== UBQLN1 (Ubiquilin 1), Equus caballus ==

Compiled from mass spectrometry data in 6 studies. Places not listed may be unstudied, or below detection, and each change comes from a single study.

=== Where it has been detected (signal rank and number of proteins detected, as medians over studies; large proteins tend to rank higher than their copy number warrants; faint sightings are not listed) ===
myofibroblasts  #380 of 3200 (1 study)
deep digital flexor tendon  #1100 of 3900 (1 study)
superficial digital flexor tendon  #1300 of 4600 (1 study)
common digital extensor tendon  #1400 of 3800 (1 study)
right ventricle  #1700 of 4600 (1 study)
left ventricle  #1500 of 3600 (2 studies)
right atrium  #1600 of 3900 (2 studies)
left atrium  #1700 of 3800 (2 studies, 1600 to 1800)
endometrium  #1300 of 2000 (1 study)
articular cartilage  #2100 of 3000 (1 study)